== sec18 (Vesicular-fusion protein sec18), Schizosaccharomyces pombe ==

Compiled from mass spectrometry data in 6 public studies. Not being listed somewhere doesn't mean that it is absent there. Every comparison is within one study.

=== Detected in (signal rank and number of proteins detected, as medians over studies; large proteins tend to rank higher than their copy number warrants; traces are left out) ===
- cultured cells	#590 of 2400 (3 studies, 530 to 800)

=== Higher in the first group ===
- phosphate-free medium for 4 h vs before starvation — Schizosaccharomyces pombe whole-cell lysates — 1.5×
- phosphate-free medium for 8 h vs before starvation — Schizosaccharomyces pombe whole-cell lysates — 1.7×
- phosphate-free medium for 12 h vs before starvation — Schizosaccharomyces pombe whole-cell lysates — 1.9×
- phosphate-free medium for 24 h vs before starvation — Schizosaccharomyces pombe whole-cell lysates — 2×
- phosphate starvation for 12 h vs phosphate-replete medium — culture medium of Schizosaccharomyces pombe cells grown in defined synthetic medium for 12 h — 1.6× (n=3)

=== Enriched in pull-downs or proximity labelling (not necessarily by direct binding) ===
- Epe1-GFP pull-down vs untagged control — anti-GFP pull-downs from Schizosaccharomyces pombe cells — quantified only in Epe1-GFP (n=3)